Title: B4E324 – cDNA FLJ60397, highly similar to Lysosomal protective protein in Homo sapiens

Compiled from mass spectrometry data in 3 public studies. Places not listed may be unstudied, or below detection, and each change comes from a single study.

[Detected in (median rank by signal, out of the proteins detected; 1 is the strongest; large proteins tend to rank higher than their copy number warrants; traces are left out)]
* T24 cells — no. 1400 of 5700 (1 study)
* blood platelets — no. 1600 of 4100 (1 study)

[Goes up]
* day 12 of hepatogenic differentiation vs day 0 undifferentiated — human induced pluripotent stem cells undergoing hepatogenic differentiation — 6.1× (n=4)
* day 12 of HC3X differentiation vs day 0 undifferentiated — human induced pluripotent stem cells undergoing hepatogenic differentiation — 11× (n=4)